# Spectrin beta chain (Sptbn2), Mus musculus

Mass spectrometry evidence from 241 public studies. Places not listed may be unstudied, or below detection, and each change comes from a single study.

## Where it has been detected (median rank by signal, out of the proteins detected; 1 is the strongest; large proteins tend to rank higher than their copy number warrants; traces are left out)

  prefrontal cortex	rank 24 of 5600 (4 studies, 16 to 55)
  lens fiber cells	rank 28 of 2300 (1 study)
  medial prefrontal cortex	rank 33 of 2400 (1 study)
  Purkinje cells	rank 36 of 2600 (1 study)
  thalamus	rank 81 of 8800 (1 study)
  brain	rank 100 of 5400 (30 studies, middle half 55 to 390)
  cerebral cortex	rank 110 of 5600 (8 studies, middle half 50 to 180)
  hippocampal slice culture	rank 84 of 1800 (1 study)
  mixed forebrain culture	rank 130 of 3300 (1 study)
  dentate gyrus	rank 170 of 4700 (1 study)
  hippocampus	rank 160 of 4200 (24 studies, middle half 52 to 290)
  motor cortex	rank 120 of 2100 (1 study)
  striatum	rank 190 of 4700 (7 studies, 71 to 570)
  cultured hippocampal neurons	rank 190 of 4400 (1 study)
  femur	rank 230 of 6200 (1 study)
  cerebellum	rank 230 of 3600 (7 studies, 11 to 350)
  tendon	rank 180 of 2300 (1 study)
  hepatocytes	rank 440 of 7100 (2 studies, 190 to 690)
  olfactory bulb	rank 340 of 3600 (3 studies, 180 to 400)
  cortical neurons	rank 470 of 5400 (6 studies, 100 to 800)
  cortex	rank 420 of 4200 (3 studies, 82 to 1300)
  forearm bone	rank 520 of 6400 (1 study)
  gonadal adipose tissue	rank 600 of 6400 (1 study)
  cortico-hippocampal neurons	rank 480 of 4000 (1 study)
  forebrain	rank 520 of 4700 (2 studies, 75 to 970)
  subcutaneous white adipose tissue	rank 600 of 6100 (1 study)
  primary neurons	rank 640 of 5000 (2 studies, 410 to 870)
  hypothalamus	rank 710 of 6200 (4 studies, 310 to 1500)
  large intestine	rank 810 of 7300 (1 study)
  C2C12 cells	rank 880 of 7200 (1 study)
  neocortex	rank 790 of 5100 (1 study)
  kidney medullary cells	rank 760 of 4200 (1 study)
  midbrain	rank 880 of 5100 (1 study)
  reticulocytes	rank 570 of 2000 (1 study)
  liver	rank 910 of 4800 (43 studies, middle half 330 to 1400)
  cornea	rank 390 of 880 (1 study)
  LM3 cells	rank 1000 of 5800 (1 study)
  back skin	rank 830 of 3600 (1 study)
  cornea (Mus musculus with Homo sapiens)	rank 400 of 830 (1 study)
  kidney	rank 1100 of 5900 (11 studies, middle half 610 to 1500)
  lacrimal gland	rank 580 of 1500 (1 study)
  cortical cultures	rank 1000 of 4200 (1 study)
  hippocampal neurons	rank 1400 of 7300 (2 studies, 610 to 2200)
  cortical cultures (Mus musculus with Human alphaherpesvirus 1)	rank 1100 of 4100 (1 study)
  MIN6 cells	rank 1400 of 5600 (2 studies, 980 to 1800)
  skeletal muscle fibers	rank 850 of 1800 (1 study)
  skin	rank 1000 of 2700 (3 studies, 870 to 1600)
  lung	rank 1600 of 6300 (5 studies, 1300 to 5300)
  circle of Willis	rank 1300 of 4000 (1 study)
  retina	rank 1200 of 3100 (7 studies, 220 to 1800)
  embryonic cerebral cortex	rank 1600 of 6200 (2 studies, 1100 to 2200)
  pancreatic islets	rank 1600 of 5900 (3 studies, 1600 to 2600)
  forepaw	rank 1300 of 3500 (1 study)
  quadriceps muscle	rank 1300 of 3100 (1 study)
  reprogrammed hepatocytes	rank 1400 of 3800 (1 study)
  brain endothelial cells	rank 2000 of 7200 (1 study)
  pancreas	rank 2200 of 7900 (1 study)
  stomach	rank 2200 of 7700 (3 studies, 640 to 3700)
  somites	rank 2200 of 7500 (1 study)
  cerebral microvessels	rank 1200 of 2300 (1 study)
  posterior presomitic mesoderm	rank 2400 of 7400 (1 study)
  anterior presomitic mesoderm	rank 2400 of 7500 (1 study)
  MH22a cells	rank 2200 of 6300 (1 study)
  morula	rank 1600 of 3300 (1 study)
  spleen	rank 2500 of 7500 (3 studies, 1600 to 4100)
  Th2 cells	rank 2400 of 7100 (1 study)
  head	rank 2200 of 5800 (1 study)
  embryo	rank 2300 of 5700 (1 study)
  testis	rank 2900 of 8900 (2 studies, 2100 to 3800)
  mIMCD-3 cells	rank 2200 of 4700 (1 study)
  spermatogonia	rank 2200 of 4600 (1 study)
  kidney tubules	rank 2700 of 6600 (1 study)
  small intestine	rank 2500 of 5200 (1 study)
  right atrium	rank 2700 of 5500 (1 study)
  left atrium	rank 2800 of 5500 (1 study)
  left ventricle	rank 2700 of 4900 (1 study)
  glomeruli	rank 3900 of 9700 (1 study)
  gastruloids	rank 2900 of 5500 (1 study)
  embryonic stem cells	rank 3300 of 6800 (5 studies, 1200 to 3700)
  lineage-negative bone marrow cells	rank 2600 of 4000 (1 study)
  right ventricle	rank 3000 of 5100 (1 study)
  bEnd.3 cells	rank 3100 of 5600 (1 study)
  neural progenitor cells	rank 3400 of 6300 (1 study)
  proximal colon	rank 3500 of 5900 (1 study)
  spinal cord stem cell cultures	rank 3200 of 4900 (1 study)
  CGR8 cells	rank 3800 of 6000 (1 study)
  BV-2 cells	rank 4500 of 8100 (1 study)
  cardiomyocytes	rank 3800 of 5500 (1 study)
  distal colon	rank 4100 of 6000 (1 study)
  astrocytes	rank 4300 of 6100 (1 study)
  kidney glomerulus	rank 5300 of 8800 (1 study)
  fibroblasts	rank 5400 of 7900 (1 study)

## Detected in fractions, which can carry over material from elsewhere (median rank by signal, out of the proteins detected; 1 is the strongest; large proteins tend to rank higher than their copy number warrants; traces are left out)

  cerebral cortex, synaptoneurosomes	rank 10 of 8600 (1 study)
  cerebral cortex, synaptic membranes	rank 5 of 1100 (1 study)
  brain, synaptoneurosomes	rank 32 of 4300 (1 study)
  forebrain, integral membranes	rank 24 of 1900 (1 study)
  spinal cord, insoluble fraction	rank 57 of 3800 (1 study)
  cerebral cortex, synaptic fraction	rank 38 of 1700 (1 study)
  hippocampus, autophagic vesicles	rank 98 of 1800 (1 study)
  striatum, synaptosomes	rank 210 of 7800 (1 study)
  brain, myelin	rank 90 of 1300 (2 studies, 25 to 150)
  hippocampus, cytosol	rank 240 of 7800 (1 study)
  cerebral cortex, cytosol	rank 380 of 8200 (1 study)
  cerebral cortex, synaptosomes	rank 440 of 8100 (1 study)
  liver, nuclear extract	rank 410 of 6500 (1 study)
  liver, post-nuclear supernatant	rank 330 of 3800 (1 study)
  frontal cortex, synaptosomes	rank 310 of 3000 (1 study)
  brain, amyloid plaques	rank 150 of 610 (1 study)
  hippocampus, synaptosomes	rank 420 of 3100 (3 studies, 390 to 440)
  brain, mitochondria	rank 420 of 2700 (2 studies, 300 to 530)
  forebrain excitatory neurons, nucleus	rank 420 of 2100 (1 study)
  brain and spinal cord, myelin	rank 600 of 4400 (1 study)
  liver, mitochondria	rank 450 of 2000 (1 study)
  cortical neuron soma, soma	rank 780 of 5800 (1 study)
  pancreas, soluble fraction	rank 680 of 4000 (1 study)
  cortical neurons, membranes	rank 510 of 1900 (1 study)
  embryonic stem cells, nucleus	rank 770 of 4200 (1 study)
  cortical neuron neurites, neurites	rank 820 of 4500 (1 study)
  kidney, nuclear extract	rank 1300 of 7200 (1 study)
  inferior colliculus, synaptosome-enriched P2 fraction	rank 1100 of 4700 (1 study)

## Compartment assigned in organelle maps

  actin-binding proteins	cortical neurons, primary neurons
  plasma membrane	liver

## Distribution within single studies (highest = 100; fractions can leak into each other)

  brain 100, liver 36, kidney 22
  brain 100, liver 38, kidney 26
  skeletal muscle 100, brain 23, heart 16, gonadal adipose tissue 5, down to spleen 1
  cerebellum 100, hippocampus 88, frontal cortex 84, olfactory bulb 47, down to tectum 31

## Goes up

  FOXO inhibitor vs none, both with L-carnitine under mTOR inhibitor for 5 days — single pre-implantation mouse embryos — 1.7x (n=5)
  4 weeks vs 1 week of age — brain of C57BL/6J mice — 3.9x (n=9)
  72 h of epiblast-like cell induction vs untreated — mouse embryonic stem cells (E14TG2a) differentiated towards epiblast-like cells — 9.9x (n=4)
  serum/LIF steady state vs 2iL ground state — mouse E14Tg2a embryonic stem cells — quantified only in SL steady state (n=3)
  epiblast-like stem cells (72 h) vs 2iL ground state — mouse E14Tg2a embryonic stem cells — quantified only in EpiLSC (n=3)
  2iL to serum/LIF for 3 days vs 2iL — mouse E14Tg2a embryonic stem cells — quantified only in SL day 3 (n=3)
  2iL to serum/LIF for 7 days vs 2iL — mouse E14Tg2a embryonic stem cells — quantified only in SL day 7 (n=3)
  Klhl13 and Dusp9 heterozygous deletion vs XX wild type — female 1.8 XX mouse embryonic stem cells — 1.9x (n=6)
  epiblast-like cells (48 h differentiation) vs naive embryonic stem cells, both wild type — epiblast-like cells differentiated for 48 h from mouse J1 embryonic stem cells vs naive mouse J1 embryonic stem cells cultured in 2i/LIF — 4.6x (n=3)
  4 weeks vs 1 week of age — kidney of C57BL/6J mice — 2.1x (n=10)
  Pkd1nl/nl vs wild type — extracted fraction of kidneys from mice — 3.9x (n=4)
  4 weeks vs 1 week of age — liver of C57BL/6J mice — 2x (n=10)
  Ndufs4 knockout vs non-targeting control — allograft tumors of mouse melanoma cells grown in C57BL/6 mice — 1.5x (n=4)
  E15.5 vs E14 — neocortex lysate of CD-1 mice — 1.7x (n=3)

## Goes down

  L-carnitine vs none, both under mTOR inhibitor for 5 days — single pre-implantation mouse embryos — 2x (n=4)
  amyloid plaques of APPPS1-21 mice vs regions of non-transgenic littermates — laser-microdissected brain tissue regions of mice — 1.9x (n=6)
  CD3/CD28 stimulation for 48 h vs not stimulated, Foxk1 knockout — CD8+ T cells from wild-type mice — 1.6x (n=4)
  insulin glargine vs vehicle, in Atm knockout — cerebellum of adult mice — 1.6x (n=3)
  72 h vs 0 h — mouse embryonic stem cell-derived gastruloids — 1.6x (n=3)
  96 h vs 0 h — mouse embryonic stem cell-derived gastruloids — 2x (n=3)
  48 h vs 0 h — mouse embryonic stem cell-derived gastruloids — 2.9x (n=3)
  120 h vs 0 h — mouse embryonic stem cell-derived gastruloids — 5.5x (n=3)
  heterozygous Chchd10 mutant knock-in vs wild type — heart tissue of mice — 1.5x (n=4)
  Kras G12D induction (doxycycline 24 h) vs uninduced — mouse iKras pancreatic ductal adenocarcinoma cells — 2.9x (n=2)
  wild-type Citrobacter rodentium infection vs uninfected — intestinal epithelial cells isolated from the colon of mice — 1.7x (n=2)
  unilateral ureteral obstruction vs sham operation — kidney of adult mice — quantified only in Sham (n=5)
  hepatocyte Tsc1 knockout with RagA GTP vs wild type — livers of adult female mice after 24 h fasting — 1.4x (n=4)
  bleomycin vs saline, in Vcan heterozygous mice — lung tissue of mice — 2.7x (n=3)
  tirapazamine-resistant subline (kept in 5 µM tirapazamine) vs parental line — mouse MH22a hepatoma cells — 1.4x (n=3)
  treated vs untreated — proximal colon of mice — 2.2x (n=8)
  Mfn2 knockout vs control, at 8 weeks — YFP-high sorted Purkinje neurons of mice — 1.6x (n=3)

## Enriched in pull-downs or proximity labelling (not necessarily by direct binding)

  anti-14-3-3θ pull-down vs rabbit IgG pull-down in Cre control mice — anti-14-3-3θ pull-downs from cortex of 3-month-old mice vs rabbit IgG control pull-downs from cortex of 3-month-old mice — 19x (n=12)
  alpha-adducin pull-down vs control IgG — co-immunoprecipitates from cultured mouse hippocampal neurons (DIV 20) — quantified only in adducin bait (n=2)
  TurboID pull-down vs general negative control — TurboID streptavidin pull-downs from mouse embryonic fibroblast cells — 5.7x (n=5)
  TRF2 ChIP vs IgG ChIP — ChIP pull-downs of crosslinked chromatin from mouse liver — 2.5x (n=4)
  R3 peptide pull-down vs A3 control peptide pull-down — pull-downs with biotinylated peptides from sciatic nerve axoplasm of mice — 10x (n=3)

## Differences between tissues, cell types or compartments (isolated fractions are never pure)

  brain capillary fraction vs whole brain lysate — Mus musculus — 6.2x lower (n=4)
  isolated brain endothelial cells vs full brain tissue — Mus musculus — 71x lower (n=4)
  kidney vs brain — Mus musculus — 4.7x lower (n=2)
  kidney vs brain — Mus musculus — 3.9x lower (n=2)
  kidney vs liver, ZT4 — Mus musculus nuclear extract — 4.2x lower (n=3)
  kidney vs liver, ZT7 — Mus musculus nuclear extract — 3.8x lower (n=3)
  kidney vs liver, ZT10 — Mus musculus nuclear extract — 3x lower (n=3)
  liver vs brain — Mus musculus — 2.8x lower (n=2)
  liver vs brain — Mus musculus — 2.6x lower (n=2)
  lung vs liver, ZT7 — Mus musculus nuclear extract — 35x lower (n=3)
  lung vs liver, ZT10 — Mus musculus nuclear extract — 19x lower (n=3)

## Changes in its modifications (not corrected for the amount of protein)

  S1060 phosphorylation (Q68FG2): pilocarpine-induced status epilepticus vs mock treatment, both 24 h after, diazepam given to both — hippocampus of adult male C57BL/6N mice — 1.6x higher (n=4)
  S1305 phosphorylation (Q68FG2): pilocarpine-induced status epilepticus vs mock treatment, both 4 h after, diazepam given to both — hippocampus of adult male C57BL/6N mice — 1.3x higher (n=4)
  S2176 phosphorylation (Q68FG2): pilocarpine-induced status epilepticus vs mock treatment, both 4 h after, diazepam given to both — hippocampus of adult male C57BL/6N mice — 1.6x lower (n=4)
  S2192 phosphorylation (Q68FG2): high KCl (56 mM, 5 min) vs low KCl (5.6 mM, 5 min) — cultured hippocampal neurons from mouse embryos (DIV21) — 4.6x lower (n=4)
  S2199 phosphorylation (Q68FG2): high KCl (56 mM, 5 min) vs low KCl (5.6 mM, 5 min) — cultured hippocampal neurons from mouse embryos (DIV21) — 1.5x lower (n=4)
  S2254 phosphorylation (Q68FG2): pilocarpine-induced status epilepticus vs mock treatment, both 4 h after, diazepam given to both — hippocampus of adult male C57BL/6N mice — 1.3x lower (n=4)